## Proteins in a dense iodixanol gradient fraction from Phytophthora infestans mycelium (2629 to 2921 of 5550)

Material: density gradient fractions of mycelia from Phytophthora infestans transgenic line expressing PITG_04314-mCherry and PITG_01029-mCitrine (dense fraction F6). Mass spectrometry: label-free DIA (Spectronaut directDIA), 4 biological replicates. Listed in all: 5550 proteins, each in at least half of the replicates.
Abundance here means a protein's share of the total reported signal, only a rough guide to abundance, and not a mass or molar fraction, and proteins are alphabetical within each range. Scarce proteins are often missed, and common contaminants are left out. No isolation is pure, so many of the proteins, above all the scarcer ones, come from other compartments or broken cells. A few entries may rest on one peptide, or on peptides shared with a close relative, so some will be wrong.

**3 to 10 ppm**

| gene | name |
| --- | --- |
| PITG_00032 | exonuclease, putative |
| PITG_00134 | COP9 signalosome complex subunit 3, putative |
| PITG_00197 | conserved hypothetical protein |
| PITG_00205 | conserved hypothetical protein |
| PITG_00291 | scavenger mRNA-decapping enzyme DcpS, putative |
| PITG_00300 | 3-oxoacyl- |
| PITG_00314 | conserved hypothetical protein |
| PITG_00450 | conserved hypothetical protein |
| PITG_00495 | fat-free family protein |
| PITG_00500 | conserved hypothetical protein |
| PITG_00593 | monooxygenase, putative |
| PITG_00620 | kinesin-like protein |
| PITG_00654 | DNA damage-inducible protein 1, putative |
| PITG_00683 | conserved hypothetical protein |
| PITG_00747 | hydroxymethylglutaryl-CoA lyase, mitochondrial precursor |
| PITG_00945 | conserved hypothetical protein |
| PITG_00947 | conserved hypothetical protein |
| PITG_01099 | elongator complex protein 3 |
| PITG_01103 | phosphatidylinositol synthase (PIS) |
| PITG_01146 | selenide, water dikinase, putative |
| PITG_01318 | peptidyl-prolyl cis-trans isomerase, putative |
| PITG_01397 | glycoside hydrolase, putative |
| PITG_01444 | Argonaute5 (AGO5) |
| PITG_01678 | conserved hypothetical protein |
| PITG_01839 | 4-coumarate-CoA ligase, putative |
| PITG_01898 | conserved hypothetical protein |
| PITG_01944 | conserved hypothetical protein |
| PITG_01992 | conserved hypothetical protein |
| PITG_02196 | conserved hypothetical protein |
| PITG_02266 | ER degradation-enhancing alpha-mannosidase-like protein |
| PITG_02416 | conserved hypothetical protein |
| PITG_02427 | conserved hypothetical protein |
| PITG_02528 | elongator complex protein, putative |
| PITG_02591 | conserved hypothetical protein |
| PITG_02658 | conserved hypothetical protein |
| PITG_02677 | DEAD/DEAH box RNA helicase, putative |
| PITG_02698 | conserved hypothetical protein |
| PITG_02789 | E3 ubiquitin ligase, putative |
| PITG_02796 | myosin-like protein |
| PITG_02801 | conserved hypothetical protein |
| PITG_02813 | conserved hypothetical protein |
| PITG_02827 | ras-like GTP-binding protein |
| PITG_02851 | conserved hypothetical protein |
| PITG_02958 | conserved hypothetical protein |
| PITG_03119 | conserved hypothetical protein |
| PITG_03152 | conserved hypothetical protein |
| PITG_03176 | conserved hypothetical protein |
| PITG_03245 | conserved hypothetical protein |
| PITG_03314 | conserved hypothetical protein |
| PITG_03337 | conserved hypothetical protein |
| PITG_03339 | conserved hypothetical protein |
| PITG_03341 | conserved hypothetical protein |
| PITG_03345 | peptidyl-prolyl cis-trans isomerase E, putative |
| PITG_03359 | conserved hypothetical protein |
| PITG_03371 | acyltransferase, putative |
| PITG_03385 | conserved hypothetical protein |
| PITG_03407 | conserved hypothetical protein |
| PITG_03453 | phosphatidyl inositol kinase (PIK-G1) |
| PITG_03468 | endoplasmic oxidoreductin, putative |
| PITG_03490 | conserved hypothetical protein |
| PITG_03573 | conserved hypothetical protein |
| PITG_03613 | conserved hypothetical protein |
| PITG_03702 | conserved hypothetical protein |
| PITG_03796 | conserved hypothetical protein |
| PITG_03814 | D-cysteine desulfhydrase, putative |
| PITG_03824 | conserved hypothetical protein |
| PITG_03836 | conserved hypothetical protein |
| PITG_03837 | metalloprotease family M01, putative |
| PITG_03959 | conserved hypothetical protein |
| PITG_03992 | ribulose-phosphate 3-epimerase |
| PITG_04133 | conserved hypothetical protein |
| PITG_04179 | condensin-2 complex subunit H2, putative |
| PITG_04391 | conserved hypothetical protein |
| PITG_04425 | ubiquitin-conjugating enzyme E2, putative |
| PITG_04452 | H - or Na -translocating F-type, V-type and A-type ATPase (F-ATPase) Superfamily |
| PITG_04535 | nuclear LIM factor interactor-interacting protein hyphal form, putative |
| PITG_04601 | phosphoadenosine phosphosulfate reductase |
| PITG_04907 | conserved hypothetical protein |
| PITG_04917 | anaphase-promoting complex subunit, putative |
| PITG_04959 | conserved hypothetical protein |
| PITG_05259 | DNA excision repair protein ERCC-6 |
| PITG_05278 | conserved hypothetical protein |
| PITG_05311 | kinetochore protein NUF2-like protein |
| PITG_05423 | DNA-dependent protein kinase catalytic subunit, putative |
| PITG_05433 | STIP-like protein |
| PITG_05633 | conserved hypothetical protein |
| PITG_05660 | putative GPI-anchored serine rich tenascin-like glycoprotein |
| PITG_05814 | conserved hypothetical protein |
| PITG_05887 | conserved hypothetical protein |
| PITG_05953 | conserved hypothetical protein |
| PITG_05992 | tetrapyrrole (Corrin/Porphyrin) Methylase, putative |
| PITG_06178 | conserved hypothetical protein |
| PITG_06283 | beta-catenin-like protein |
| PITG_06289 | conserved hypothetical protein |
| PITG_06369 | myosin-like protein |
| PITG_06381 | hypothetical protein |
| PITG_06425 | conserved hypothetical protein |
| PITG_06512 | conserved hypothetical protein |
| PITG_06517 | conserved hypothetical protein |
| PITG_06610 | tRNA nucleotidyltransferase, putative |
| PITG_06616 | conserved hypothetical protein |
| PITG_06674 | acetyl-CoA acetyltransferase IB |
| PITG_06700 | cell division cycle protein 48 |
| PITG_06783 | quinolinate synthetase A protein, putative |
| PITG_06896 | proline iminopeptidase |
| PITG_07058 | conserved hypothetical protein |
| PITG_07163 | ubiquitin-fold modifier 1 precursor |
| PITG_07250 | conserved hypothetical protein |
| PITG_07275 | conserved hypothetical protein |
| PITG_07355 | cleavage induced hypothetical protein |
| PITG_07424 | cytochrome P450, putative |
| PITG_07455 | P-type ATPase (P-ATPase) Superfamily |
| PITG_07506 | Crinkler (CRN) family protein |
| PITG_07638 | phospholipase A2, putative |
| PITG_07653 | conserved hypothetical protein |
| PITG_07839 | translation initiation factor eIF-2B subunit gamma, putative |
| PITG_07841 | glycyl-tRNA synthetase |
| PITG_07937 | conserved hypothetical protein |
| PITG_07993 | methyltransferase WBSCR22 |
| PITG_08022 | threonine dehydratase, putative |
| PITG_08049 | Equilibrative Nucleoside Transporter (ENT) Family |
| PITG_08093 | conserved hypothetical protein |
| PITG_08324 | conserved hypothetical protein |
| PITG_08369 | valyl-tRNA synthetase |
| PITG_08400 | conserved hypothetical protein |
| PITG_08530 | conserved hypothetical protein |
| PITG_08570 | serine protease family S28, putative |
| PITG_08643 | conserved hypothetical protein |
| PITG_08673 | conserved hypothetical protein |
| PITG_08692 | conserved hypothetical protein |
| PITG_08715 | conserved hypothetical protein |
| PITG_08734 | Chloride Channel (ClC) Family |
| PITG_08741 | conserved hypothetical protein |
| PITG_09067 | M96 mating-specific protein family |
| PITG_09193 | aquaporin, putative |
| PITG_09220 | conserved hypothetical protein |
| PITG_09247 | neurobeachin-like protein |
| PITG_09270 | structural maintenance of chromosomes protein 6, putative |
| PITG_09273 | AMP deaminase 2 |
| PITG_09405 | ribosomal RNA large subunit methyltransferase J, putative |
| PITG_09425 | DNA-directed RNA polymerase III subunit RPC5-like protein |
| PITG_09437 | conserved hypothetical protein |
| PITG_09440 | conserved hypothetical protein |
| PITG_09484 | deoxyhypusine hydroxylase, putative |
| PITG_09635 | orotidine 5'-phosphate decarboxylase, putative |
| PITG_09828 | U6 snRNA-associated Sm-like protein LSm3, putative |
| PITG_10005 | conserved hypothetical protein |
| PITG_10062 | protein kinase, putative |
| PITG_10080 | uroporphyrinogen-III synthase, putative |
| PITG_10140 | Mitochondrial Carrier (MC) Family |
| PITG_10282 | pre-mRNA branch site protein p14, putative |
| PITG_10383 | conserved hypothetical protein |
| PITG_10418 | conserved hypothetical protein |
| PITG_10457 | RNA-dependent RNA Polymerase1 (RDR1) |
| PITG_10736 | cysteine protease family C54, putative |
| PITG_10828 | conserved hypothetical protein |
| PITG_10862 | cytochrome c oxidase assembly protein COX11, mitochondrial precursor |
| PITG_10954 | conserved hypothetical protein |
| PITG_11038 | ATP-dependent helicase, putative |
| PITG_11169 | histone-binding protein RBBP7 |
| PITG_11197 | myosin-like protein |
| PITG_11226 | conserved hypothetical protein |
| PITG_11242 | conserved hypothetical protein |
| PITG_11350 | PexRD2 family secreted RxLR effector peptide, putative |
| PITG_11403 | WD domain-containing protein |
| PITG_11431 | ubiquitin-specific protease, putative |
| PITG_11452 | conserved hypothetical protein |
| PITG_11469 | conserved hypothetical protein |
| PITG_11524 | serine protease family S10, putative |
| PITG_11530 | conserved hypothetical protein |
| PITG_11643 | voltage-gated potassium channel subunit beta, putative |
| PITG_11981 | conserved hypothetical protein |
| PITG_12120 | NPL4-like protein |
| PITG_12187 | diphthamide biosynthesis protein 1 |
| PITG_12318 | ATP-binding Cassette (ABC) Superfamily |
| PITG_12463 | cleavage induced conserved hypothetical protein |
| PITG_12498 | conserved hypothetical protein |
| PITG_12663 | conserved hypothetical protein |
| PITG_12677 | conserved hypothetical protein |
| PITG_12683 | conserved hypothetical protein |
| PITG_12819 | carbohydrate esterase, putative |
| PITG_12881 | dolichyl-diphosphooligosaccharide-protein glycosyltransferase subunit, putative |
| PITG_12905 | transmembrane protein, putative |
| PITG_12913 | conserved hypothetical protein |
| PITG_12949 | conserved hypothetical protein |
| PITG_13055 | conserved hypothetical protein |
| PITG_13097 | conserved hypothetical protein |
| PITG_13112 | conserved hypothetical protein |
| PITG_13151 | protein transporter Sec24 |
| PITG_13178 | elongation of very long chain fatty acids protein, putative |
| PITG_13289 | thioredoxin-like protein |
| PITG_13313 | pre-mRNA-splicing factor ATP-dependent RNA helicase, putative |
| PITG_13332 | conserved hypothetical protein |
| PITG_13342 | conserved hypothetical protein |
| PITG_13391 | trans-acting enoyl reductase, putative |
| PITG_13464 | conserved hypothetical protein |
| PITG_13666 | conserved hypothetical protein |
| PITG_13719 | DNA excision repair protein ERCC-1 |
| PITG_13790 | ATP-dependent helicase, putative |
| PITG_13792 | ribonuclease H2 subunit A, putative |
| PITG_13972 | U6 snRNA-associated Sm-like protein LSm6, putative |
| PITG_14229 | mannose-1-phosphate guanyltransferase beta, putative |
| PITG_14257 | conserved hypothetical protein |
| PITG_14575 | U6 snRNA-associated Sm-like protein, putative |
| PITG_14614 | tubulin-specific chaperone C, putative |
| PITG_14707 | SNF1-related protein kinase catalytic subunit alpha, putative |
| PITG_14743 | conserved hypothetical protein |
| PITG_14766 | conserved hypothetical protein |
| PITG_14816 | conserved hypothetical protein |
| PITG_14874 | 6 snRNA-associated Sm-like protein, putative |
| PITG_14888 | conserved hypothetical protein |
| PITG_14915 | conserved hypothetical protein |
| PITG_15078 | actin-like protein |
| PITG_15509 | SNF2 family helicase/ATPase and F-box protein, putative |
| PITG_15606 | exosome complex exonuclease RRP41-like protein |
| PITG_15621 | conserved hypothetical protein |
| PITG_15672 | conserved hypothetical protein |
| PITG_15778 | diphosphomevalonate decarboxylase |
| PITG_15807 | conserved hypothetical protein |
| PITG_15883 | myotubularin-like protein |
| PITG_15959 | conserved hypothetical protein |
| PITG_15980 | glycoside hydrolase, putative |
| PITG_16076 | glyoxylate/hydroxypyruvate reductase A, putative |
| PITG_16083 | glyoxylate/hydroxypyruvate reductase A, putative |
| PITG_16102 | homocysteine S-methyltransferase, putative |
| PITG_16144 | Crinkler (CRN) family protein |
| PITG_16346 | conserved hypothetical protein |
| PITG_16430 | conserved hypothetical protein |
| PITG_16490 | conserved hypothetical protein |
| PITG_16666 | conserved hypothetical protein |
| PITG_16723 | conserved hypothetical protein |
| PITG_16801 | conserved hypothetical protein |
| PITG_16810 | conserved hypothetical protein |
| PITG_16854 | conserved hypothetical protein |
| PITG_17023 | phosphoglycerate/bisphosphoglycerate mutase |
| PITG_17042 | protein RER1A |
| PITG_17049 | ATP-binding Cassette (ABC) Superfamily |
| PITG_17075 | conserved hypothetical protein |
| PITG_17292 | protein kinase |
| PITG_17325 | lipase, putative |
| PITG_17333 | serine/threonine protein kinase |
| PITG_17401 | conserved hypothetical protein |
| PITG_17454 | conserved hypothetical protein |
| PITG_17489 | conserved hypothetical protein |
| PITG_17512 | calcium/calmodulin-dependent protein kinase, putative |
| PITG_17524 | crinkler (CRN) family protein, putative |
| PITG_17527 | crinkler (CRN) family protein, putative |
| PITG_17589 | histidine acid phosphatase, putative |
| PITG_17710 | charged multivesicular body protein 1b-2 |
| PITG_17734 | conserved hypothetical protein |
| PITG_17767 | conserved hypothetical protein |
| PITG_17779 | conserved hypothetical protein |
| PITG_17883 | condensin complex subunit 3, putative |
| PITG_17930 | RNA pseudouridine synthase, putative |
| PITG_17990 | cell division protein kinase, putative |
| PITG_18028 | conserved hypothetical protein |
| PITG_18045 | protein kinase, putative |
| PITG_18073 | cell division protein kinase, putative |
| PITG_18168 | conserved hypothetical protein |
| PITG_18174 | cleavage induced hypothetical protein |
| PITG_18233 | conserved hypothetical protein |
| PITG_18244 | conserved hypothetical protein |
| PITG_18432 | pre-mRNA cleavage complex II protein Clp1, putative |
| PITG_18632 |  |
| PITG_18722 | conserved hypothetical protein |
| PITG_18728 | conserved hypothetical protein |
| PITG_18833 | Crinkler (CRN) family protein |
| PITG_18922 | conserved hypothetical protein |
| PITG_18934 | calreticulin precursor |
| PITG_19006 | conserved hypothetical protein |
| PITG_19157 | conserved hypothetical protein |
| PITG_19167 | conserved hypothetical protein |
| PITG_19191 | 2-oxoglutarate dehydrogenase, putative |
| PITG_19220 | conserved hypothetical protein |
| PITG_19313 | conserved hypothetical protein |
| PITG_19347 | Crinkler (CRN) family protein |
| PITG_19530 | conserved hypothetical protein |
| PITG_19737 | 3-mercaptopyruvate sulfurtransferase, putative |
| PITG_19775 | conserved hypothetical protein |
| PITG_19876 | conserved hypothetical protein |
| PITG_20139 | Resistance-Nodulation-Cell Division (RND) Superfamily |
| PITG_20222 | conserved hypothetical protein |
| PITG_20307 | conserved hypothetical protein |
| PITG_20560 | ubiquitin carboxyl-terminal hydrolase, putative |
| PITG_20796 | conserved hypothetical protein |
| PITG_20903 | exosome complex exonuclease RRP40, putative |
| PITG_21067 | conserved hypothetical protein |
| PITG_21278 | isochorismatase, putative |
| PITG_21540 | Resistance-Nodulation-Cell Division (RND) Superfamily |
| PITG_22381 | methylenetetrahydrofolate reductase, putative |
| PITG_22684 | peptidyl-prolyl cis-trans isomerase, putative |
| PITG_22716 | M96 mating-specific protein family |
| PITG_22865 | propionyl coenzyme A carboxylase (Pi-PCC1) |